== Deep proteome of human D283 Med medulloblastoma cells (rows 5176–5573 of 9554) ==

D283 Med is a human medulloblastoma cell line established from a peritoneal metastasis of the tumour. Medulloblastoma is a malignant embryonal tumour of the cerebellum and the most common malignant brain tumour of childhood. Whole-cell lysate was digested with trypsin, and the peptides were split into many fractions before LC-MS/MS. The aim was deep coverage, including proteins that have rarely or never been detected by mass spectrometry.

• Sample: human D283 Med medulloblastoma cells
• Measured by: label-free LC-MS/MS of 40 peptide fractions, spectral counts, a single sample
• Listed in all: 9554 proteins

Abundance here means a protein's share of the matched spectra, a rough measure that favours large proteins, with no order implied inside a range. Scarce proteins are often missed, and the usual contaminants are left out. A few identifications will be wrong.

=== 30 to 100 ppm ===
ACAP3 (Arf-GAP with coiled-coil, ANK repeat and PH domain-containing protein 3); ADI1 (Acireductone dioxygenase); AEBP2 (Zinc finger protein AEBP2); AFAP1 (Actin filament-associated protein 1); AHI1 (Jouberin); AKT2 (RAC-beta serine/threonine-protein kinase); ALG3 (Dol-P-Man:Man(5)GlcNAc(2)-PP-Dol alpha-1,3-mannosyltransferase); AMFR (E3 ubiquitin-protein ligase AMFR); AMMECR1L (AMMECR1-like protein); ANAPC10 (Anaphase-promoting complex subunit 10); ANGEL2 (Protein angel homolog 2); ANKRD26 (Ankyrin repeat domain-containing protein 26); ANKRD40 (Ankyrin repeat domain-containing protein 40); AP5B1 (AP-5 complex subunit beta-1); APC2 (Adenomatous polyposis coli protein 2); ARL3 (ADP-ribosylation factor-like protein 3); ARL6IP6 (ADP-ribosylation factor-like protein 6-interacting protein 6); ARMCX1 (Armadillo repeat-containing X-linked protein 1); ASAP3 (Arf-GAP with SH3 domain, ANK repeat and PH domain-containing protein 3); ATP11B (Phospholipid-transporting ATPase IF); ATP5F1E/ATP5F1EP2 (ATP synthase F(1) complex subunit epsilon, mitochondrial); B3GALT6 (Beta-1,3-galactosyltransferase 6); BACH1 (Transcription regulator protein BACH1); BAG5 (BAG family molecular chaperone regulator 5); BAX (Apoptosis regulator BAX); BBS2 (BBSome complex member BBS2); BCLAF3 (BCLAF1 and THRAP3 family member 3); BDP1 (Transcription factor TFIIIB component B'' homolog); BIRC2 (Baculoviral IAP repeat-containing protein 2); BIRC5 (Baculoviral IAP repeat-containing protein 5).
BTBD9 (BTB/POZ domain-containing protein 9); BTN2A1 (Butyrophilin subfamily 2 member A1); C11orf54 (Ester hydrolase C11orf54); C14orf93 (Uncharacterized protein C14orf93); CCDC14 (Coiled-coil domain-containing protein 14); CCDC71 (Coiled-coil domain-containing protein 71); CCDC77 (Coiled-coil domain-containing protein 77); CCSER2 (Serine-rich coiled-coil domain-containing protein 2); CD2BP2 (CD2 antigen cytoplasmic tail-binding protein 2); CD44 (CD44 antigen); CDC42EP4 (Cdc42 effector protein 4); CEP55 (Centrosomal protein of 55 kDa); CEP95 (Centrosomal protein of 95 kDa); CEPT1 (Choline/ethanolaminephosphotransferase 1); CFAP97 (Cilia- and flagella-associated protein 97); CFL2 (Cofilin-2); CHML (Rab proteins geranylgeranyltransferase component A 2); CHMP1A (Charged multivesicular body protein 1a); CIC (Protein capicua homolog); CLEC16A (Protein CLEC16A); CNOT6 (CCR4-NOT transcription complex subunit 6); COL2A1 (Collagen alpha-1(II) chain); COMMD4 (COMM domain-containing protein 4); COP1 (E3 ubiquitin-protein ligase COP1); COPZ1 (Coatomer subunit zeta-1); CPXM1 (Probable carboxypeptidase X1); CRB2 (Protein crumbs homolog 2); CRY2 (Cryptochrome-2); CSNK1G1 (Casein kinase I isoform gamma-1); CSTB (Cystatin-B).
CTSB (Cathepsin B); CUTA (Protein CutA); CWC27 (Spliceosome-associated protein CWC27 homolog); CYLD (Ubiquitin carboxyl-terminal hydrolase CYLD); CYP27C1 (Cytochrome P450 27C1); DCAF11 (DDB1- and CUL4-associated factor 11); DCAF4 (DDB1- and CUL4-associated factor 4); DCLK1 (Serine/threonine-protein kinase DCLK1); DDAH2 (Putative hydrolase DDAH2); DDI2 (Protein DDI1 homolog 2); DDT (D-dopachrome decarboxylase); DEPDC1 (DEP domain-containing protein 1A); DEPDC7 (DEP domain-containing protein 7); DFFA (DNA fragmentation factor subunit alpha); DGKA (Diacylglycerol kinase alpha); DHPS (Deoxyhypusine synthase); DIABLO (Diablo IAP-binding mitochondrial protein); DIP2C (Disco-interacting protein 2 homolog C); DIXDC1 (Dixin); DMAC2L (ATP synthase subunit s, mitochondrial); DMAP1 (DNA methyltransferase 1-associated protein 1); DOHH (Deoxyhypusine hydroxylase); DONSON (Protein downstream neighbor of Son); DPYSL4 (Dihydropyrimidinase-related protein 4); DPYSL5 (Dihydropyrimidinase-related protein 5); DTL (Denticleless protein homolog); DTX3 (Probable E3 ubiquitin-protein ligase DTX3); DVL1 (Segment polarity protein dishevelled homolog DVL-1); DVL2 (Segment polarity protein dishevelled homolog DVL-2); DYM (Dymeclin).
DYNC2I1 (Cytoplasmic dynein 2 intermediate chain 1); DYNC2I2 (Cytoplasmic dynein 2 intermediate chain 2); ECHDC3 (Enoyl-CoA hydratase domain-containing protein 3, mitochondrial); EDEM2 (ER degradation-enhancing alpha-mannosidase-like protein 2); EFR3B (Protein EFR3 homolog B); EIF3J (Eukaryotic translation initiation factor 3 subunit J); ELAVL3 (ELAV-like protein 3); ELP5 (Elongator complex protein 5); ENDOG (Endonuclease G, mitochondrial); ENTPD6 (Ectonucleoside triphosphate diphosphohydrolase 6); EPHA4 (Ephrin type-A receptor 4); ERP29 (Endoplasmic reticulum resident protein 29); ESCO1 (N-acetyltransferase ESCO1); ETHE1 (Persulfide dioxygenase ETHE1, mitochondrial); FAM114A1 (Protein NOXP20); FAM98C (Protein FAM98C); FBXL19 (F-box/LRR-repeat protein 19); FBXL2 (F-box/LRR-repeat protein 2); FBXO7 (F-box only protein 7); FBXO9 (F-box only protein 9); FBXW9 (F-box/WD repeat-containing protein 9); FERMT3 (Fermitin family homolog 3); FERRY3 (Ferry endosomal RAB5 effector complex subunit 3); FMNL1 (Formin-like protein 1); FSAF1 (40S small subunit processome assembly factor 1); FSD1L (FSD1-like protein); FUCA1 (Tissue alpha-L-fucosidase); FUNDC2 (FUN14 domain-containing protein 2); FZD2 (Frizzled-2); FZD5 (Frizzled-5).
GABRA5 (Gamma-aminobutyric acid receptor subunit alpha-5); GABRB3 (Gamma-aminobutyric acid receptor subunit beta-3); GALK2 (N-acetylgalactosamine kinase); GAMT (Guanidinoacetate N-methyltransferase); GATAD1 (GATA zinc finger domain-containing protein 1); GDAP2 (Ganglioside-induced differentiation-associated protein 2); GDPGP1 (GDP-D-glucose phosphorylase 1); GGT7 (Glutathione hydrolase 7); GIPC1 (PDZ domain-containing protein GIPC1); GK5 (Glycerol kinase 5); GNAI3 (Guanine nucleotide-binding protein G(i) subunit alpha-3); GPSM2 (G-protein-signaling modulator 2); GSTM3 (Glutathione S-transferase Mu 3); GSTO1 (Glutathione S-transferase omega-1); GYG1 (Glycogenin-1); HERC3 (Probable E3 ubiquitin-protein ligase HERC3); HINT2 (Adenosine 5'-monophosphoramidase HINT2); HOMER1 (Homer protein homolog 1); HSDL1 (Inactive hydroxysteroid dehydrogenase-like protein 1); INO80E (INO80 complex subunit E); INPP5B (Type II inositol 1,4,5-trisphosphate 5-phosphatase); INVS (Inversin); IQCB1 (IQ calmodulin-binding motif-containing protein 1); ITM2C (Integral membrane protein 2C); JRK (Jerky protein homolog); KANK2 (KN motif and ankyrin repeat domain-containing protein 2); KCNB2 (Potassium voltage-gated channel subfamily B member 2); KCTD21 (BTB/POZ domain-containing protein KCTD21); KCTD3 (BTB/POZ domain-containing protein KCTD3); KDM8 (Bifunctional peptidase and arginyl-hydroxylase JMJD5).
KIAA1191 (Putative monooxygenase p33MONOX); KIAA1958 (Uncharacterized protein KIAA1958); KIF3C (Kinesin-like protein KIF3C); KIN (DNA/RNA-binding protein KIN17); KLHL11 (Kelch-like protein 11); KLHL29 (Kelch-like protein 29); LGALS1 (Galectin-1); LRATD2 (Protein LRATD2); LRP12 (Low-density lipoprotein receptor-related protein 12); LRPAP1 (Alpha-2-macroglobulin receptor-associated protein); LRRC8B (Volume-regulated anion channel subunit LRRC8B); LRRC8C (Volume-regulated anion channel subunit LRRC8C); LRRK1 (Leucine-rich repeat serine/threonine-protein kinase 1); LSM12 (Protein LSM12); LYSMD1 (LysM and putative peptidoglycan-binding domain-containing protein 1); MACROD1 (ADP-ribose glycohydrolase MACROD1); MALT1 (Mucosa-associated lymphoid tissue lymphoma translocation protein 1); MANEA (Glycoprotein endo-alpha-1,2-mannosidase); MAP2K5 (Dual specificity mitogen-activated protein kinase kinase 5); MAP3K6 (Mitogen-activated protein kinase kinase kinase 6); MB21D2 (Nucleotidyltransferase MB21D2); MBIP (MAP3K12-binding inhibitory protein 1); MBOAT7 (Membrane-bound acylglycerophosphatidylinositol O-acyltransferase MBOAT7); MED19 (Mediator of RNA polymerase II transcription subunit 19); MFAP1 (Microfibrillar-associated protein 1); MGP (Matrix Gla protein); MIEF1 (Mitochondrial dynamics protein MIEF1); MIER1 (Mesoderm induction early response protein 1); MNT (Max-binding protein MNT); MOB4 (MOB-like protein phocein).
MOCS1 (Molybdenum cofactor biosynthesis protein 1); MPST (3-mercaptopyruvate sulfurtransferase); MRPL53 (Large ribosomal subunit protein mL53); MRPL58 (Large ribosomal subunit protein mL62); MRPS12 (Small ribosomal subunit protein uS12m); MRPS24 (Small ribosomal subunit protein uS3m); MRS2 (Magnesium transporter MRS2 homolog, mitochondrial); MSTO1 (Protein misato homolog 1); MT-ND1 (NADH-ubiquinone oxidoreductase chain 1); MTFMT (Methionyl-tRNA formyltransferase, mitochondrial); MTMR9 (Myotubularin-related protein 9); NAA30 (N-alpha-acetyltransferase 30); NAGK (N-acetyl-D-glucosamine kinase); NANOS1 (Nanos homolog 1); NDST2 (Bifunctional heparan sulfate N-deacetylase/N-sulfotransferase 2); NDUFB9 (NADH dehydrogenase [ubiquinone] 1 beta subcomplex subunit 9); NDUFS6 (NADH dehydrogenase [ubiquinone] iron-sulfur protein 6, mitochondrial); NDUFS7 (NADH dehydrogenase [ubiquinone] iron-sulfur protein 7, mitochondrial); NDUFV3 (NADH dehydrogenase [ubiquinone] flavoprotein 3, mitochondrial); NEIL2 (Endonuclease 8-like 2); NHEJ1 (Non-homologous end-joining factor 1); NHSL2 (NHS-like protein 2); NIN (Ninein); NLGN2 (Neuroligin-2); NMNAT1 (Nicotinamide/nicotinic acid mononucleotide adenylyltransferase 1); NOL12 (Nucleolar protein 12); NOL4L (Nucleolar protein 4-like); NPHP3 (Nephrocystin-3); NPTN (Neuroplastin); NR1H2 (Oxysterols receptor LXR-beta).
NSMCE1 (Non-structural maintenance of chromosomes element 1 homolog); NSMCE4A (Non-structural maintenance of chromosomes element 4 homolog A); NTHL1 (Endonuclease III-like protein 1); NTN3 (Netrin-3); NUDT12 (NAD-capped RNA hydrolase NUDT12); NUDT5 (ADP-sugar pyrophosphatase); NUF2 (Kinetochore protein Nuf2); NUMB (Protein numb homolog); OGFRL1 (Opioid growth factor receptor-like protein 1); OPA3 (Optic atrophy 3 protein); OSBPL7 (Oxysterol-binding protein-related protein 7); PAAT (ATPase PAAT); PAIP1 (Polyadenylate-binding protein-interacting protein 1); PARL (Presenilin-associated rhomboid-like protein, mitochondrial); PARP16 (Protein mono-ADP-ribosyltransferase PARP16); PBDC1 (Protein PBDC1); PCDHAC2 (Protocadherin alpha-C2); PCNX1 (Pecanex-like protein 1); PCSK6 (Proprotein convertase subtilisin/kexin type 6); PCYT2 (Ethanolamine-phosphate cytidylyltransferase); PDCD5 (Programmed cell death protein 5); PDE2A (cGMP-dependent 3',5'-cyclic phosphodiesterase); PEPD (Xaa-Pro dipeptidase); PEX13 (Peroxisomal membrane protein PEX13); PEX3 (Peroxisomal biogenesis factor 3); PGM5 (Phosphoglucomutase-like protein 5); PGS1 (CDP-diacylglycerol--glycerol-3-phosphate 3-phosphatidyltransferase, mitochondrial); PIK3C3 (Phosphatidylinositol 3-kinase catalytic subunit type 3); PISD (Phosphatidylserine decarboxylase proenzyme, mitochondrial); PKD2 (Polycystin-2).
PLEKHG2 (Pleckstrin homology domain-containing family G member 2); PLTP (Phospholipid transfer protein); PMF1 (Polyamine-modulated factor 1); PNPLA3 (1-acylglycerol-3-phosphate O-acyltransferase PNPLA3); POLR1D (DNA-directed RNA polymerases I and III subunit RPAC2); POLR3F (DNA-directed RNA polymerase III subunit RPC6); POMGNT1 (Protein O-linked-mannose beta-1,2-N-acetylglucosaminyltransferase 1); POTEF (POTE ankyrin domain family member F); PPM1E (Protein phosphatase 1E); PPP1R8 (Nuclear inhibitor of protein phosphatase 1); PPP2R5C (Serine/threonine-protein phosphatase 2A 56 kDa regulatory subunit gamma isoform); PPP4R3B (Serine/threonine-protein phosphatase 4 regulatory subunit 3B); PPRC1 (Peroxisome proliferator-activated receptor gamma coactivator-related protein 1); PRKAA2 (5'-AMP-activated protein kinase catalytic subunit alpha-2); PRKAB1 (5'-AMP-activated protein kinase subunit beta-1); PRKAB2 (5'-AMP-activated protein kinase subunit beta-2); PRPF39 (Pre-mRNA-processing factor 39); PRR36 (Proline-rich protein 36); PTAR1 (Protein prenyltransferase alpha subunit repeat-containing protein 1); PTP4A3 (Protein tyrosine phosphatase type IVA 3); PTTG1IP (Pituitary tumor-transforming gene 1 protein-interacting protein); PUS3 (tRNA pseudouridine(38/39) synthase); PWWP2B (PWWP domain-containing protein 2B); R3HCC1L (Coiled-coil domain-containing protein R3HCC1L); RAB3IL1 (Guanine nucleotide exchange factor for Rab-3A); RALBP1 (RalA-binding protein 1); RANBP17 (Ran-binding protein 17); RAP2C (Ras-related protein Rap-2c); RASA4B (Ras GTPase-activating protein 4B); RBBP9 (Serine hydrolase RBBP9).
RBFA (Putative ribosome-binding factor A, mitochondrial); RBM23 (Probable RNA-binding protein 23); RBMXL1 (RNA binding motif protein, X-linked-like-1); RCOR3 (REST corepressor 3); REEP1 (Receptor expression-enhancing protein 1); REEP5 (Receptor expression-enhancing protein 5); RER1 (Protein RER1); REXO5 (RNA exonuclease 5); RFWD3 (E3 ubiquitin-protein ligase RFWD3); RHBDD3 (Rhomboid domain-containing protein 3); RHOG (Rho-related GTP-binding protein RhoG); RIDA (2-iminobutanoate/2-iminopropanoate deaminase); RIGI (Antiviral innate immune response receptor RIG-I); RMDN2 (Regulator of microtubule dynamics protein 2); RNASEH2A (Ribonuclease H2 subunit A); RNASEH2B (Ribonuclease H2 subunit B); RNASEH2C (Ribonuclease H2 subunit C); RNASEL (2-5A-dependent ribonuclease); RNF19A (E3 ubiquitin-protein ligase RNF19A); RNF220 (E3 ubiquitin-protein ligase RNF220); RNF41 (E3 ubiquitin-protein ligase NRDP1); RRAGA (Ras-related GTP-binding protein A); RRN3 (RNA polymerase I-specific transcription initiation factor RRN3); RUBCN (Run domain Beclin-1-interacting and cysteine-rich domain-containing protein); SARAF (Store-operated calcium entry-associated regulatory factor); SBDS (Ribosome maturation protein SBDS); SEC11A (Signal peptidase complex catalytic subunit SEC11A); SECISBP2 (Selenocysteine insertion sequence-binding protein 2); SEL1L3 (Protein sel-1 homolog 3); SELENON (Selenoprotein N).
SEMA4C (Semaphorin-4C); SENP2 (Sentrin-specific protease 2); SERPINF1 (Pigment epithelium-derived factor); SFXN2 (Sideroflexin-2); SFXN4 (Sideroflexin-4); SGO1 (Shugoshin 1); SH3GL2 (Endophilin-A1); SH3PXD2B (SH3 and PX domain-containing protein 2B); SIL1 (Nucleotide exchange factor SIL1); SINHCAF (SIN3-HDAC complex-associated factor); SLC20A1 (Sodium-dependent phosphate transporter 1); SLC25A26 (Mitochondrial S-adenosylmethionine carrier protein); SLC44A1 (Choline transporter-like protein 1); SLC7A2 (Cationic amino acid transporter 2); SNAPIN (SNARE-associated protein Snapin); SNCAIP (Synphilin-1); SNX13 (Sorting nexin-13); SNX29 (Sorting nexin-29); SNX3 (Sorting nexin-3); SNX33 (Sorting nexin-33); SNX6 (Sorting nexin-6); SOAT1 (Sterol O-acyltransferase 1); SOX4 (Transcription factor SOX-4); SOX6 (Transcription factor SOX-6); SRR (Serine racemase); SRRM4 (Serine/arginine repetitive matrix protein 4); STX6 (Syntaxin-6); STXBP5L (Syntaxin-binding protein 5-like); SYP (Synaptophysin); TAF7 (Transcription initiation factor TFIID subunit 7).
TAX1BP1 (Tax1-binding protein 1); TBC1D16 (TBC1 domain family member 16); TBC1D22A (TBC1 domain family member 22A); TBCK (TBC domain-containing protein kinase-like protein); TBKBP1 (TANK-binding kinase 1-binding protein 1); TEAD1 (Transcriptional enhancer factor TEF-1); TFDP1 (Transcription factor Dp-1); TGFBR1 (TGF-beta receptor type-1); TGS1 (Trimethylguanosine synthase); TIAM1 (Rho guanine nucleotide exchange factor TIAM1); TINF2 (TERF1-interacting nuclear factor 2); TMEM143 (Transmembrane protein 143); TMEM263 (Transmembrane protein 263); TMEM87A (Transmembrane protein 87A); TNIK (TRAF2 and NCK-interacting protein kinase); TPGS1 (Tubulin polyglutamylase complex subunit 1); TRIM56 (E3 ubiquitin-protein ligase TRIM56); TRIT1 (tRNA dimethylallyltransferase); TRUB1 (Pseudouridylate synthase TRUB1); TSG101 (Tumor susceptibility gene 101 protein); TSHZ3 (Teashirt homolog 3); TSNAX (Translin-associated protein X); TSPAN14 (Tetraspanin-14); TTC1 (Tetratricopeptide repeat protein 1); TTC4 (Tetratricopeptide repeat protein 4); TTI2 (TELO2-interacting protein 2); TTLL5 (Tubulin polyglutamylase TTLL5); TXNDC11 (Thioredoxin domain-containing protein 11); TYSND1 (Peroxisomal leader peptide-processing protease); UBAP1 (Ubiquitin-associated protein 1).
UBE2T (Ubiquitin-conjugating enzyme E2 T); UBE2V1 (Ubiquitin-conjugating enzyme E2 variant 1); UBL4A (Ubiquitin-like protein 4A); ULK3 (Serine/threonine-protein kinase ULK3); UNC119B (Protein unc-119 homolog B); URGCP (Up-regulator of cell proliferation); URI1 (Unconventional prefoldin RPB5 interactor 1); USP20 (Ubiquitin carboxyl-terminal hydrolase 20); USP9Y (Ubiquitin carboxyl-terminal hydrolase 9Y); VASP (Vasodilator-stimulated phosphoprotein); VBP1 (Prefoldin subunit 3); WFIKKN2 (WAP, Kazal, immunoglobulin, Kunitz and NTR domain-containing protein 2); WIPF2 (WAS/WASL-interacting protein family member 2); WWC1 (Protein KIBRA); WWOX (WW domain-containing oxidoreductase); XRCC3 (DNA repair protein XRCC3); YIF1B (Protein YIF1B); YJU2B (Probable splicing factor YJU2B); YKT6 (Synaptobrevin homolog YKT6); ZBED1 (E3 SUMO-protein ligase ZBED1); ZBTB25 (Zinc finger and BTB domain-containing protein 25); ZC4H2 (Zinc finger C4H2 domain-containing protein); ZER1 (Protein zer-1 homolog); ZFP30 (Zinc finger protein 30 homolog); ZFTA (Zinc finger translocation-associated protein); ZNF146 (Zinc finger protein OZF); ZNF32 (Zinc finger protein 32); ZNF518A (Zinc finger protein 518A); ZNF589 (Zinc finger protein 589); ZNF71 (Endothelial zinc finger protein induced by tumor necrosis factor alpha).
ZNF808 (Zinc finger protein 808); ZNF830 (Zinc finger protein 830); ZNF835 (Zinc finger protein 835); ZNHIT2 (Zinc finger HIT domain-containing protein 2); ZNHIT6 (Box C/D snoRNA protein 1); ZSCAN20 (Zinc finger and SCAN domain-containing protein 20); ZSWIM3 (Zinc finger SWIM domain-containing protein 3); ZXDC (Zinc finger protein ZXDC).